**Plasmodium falciparum PF3D7_0520400 – Single-stranded DNA-binding protein, putative**

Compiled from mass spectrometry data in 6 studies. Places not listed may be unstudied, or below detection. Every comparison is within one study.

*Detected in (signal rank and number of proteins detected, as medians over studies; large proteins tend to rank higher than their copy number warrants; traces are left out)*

• gametocytes: rank 490 of 4300 (1 study)
• cultured cells: rank 580 of 3800 (2 studies, 410 to 740)
• asexual blood stage (Plasmodium falciparum with Homo sapiens): rank 1300 of 5900 (1 study)
• stage V gametocytes: rank 980 of 2300 (1 study)
• cultured cells (Plasmodium falciparum with Homo sapiens): rank 1400 of 2500 (1 study)

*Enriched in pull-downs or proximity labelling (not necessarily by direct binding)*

• PfAP2-P-3HA pull-down vs control pull-down — anti-HA immunoprecipitates from Plasmodium falciparum DiCre clone II3 parasites in human erythrocytes at 16 h post-invasion — 2.4-fold (n=3)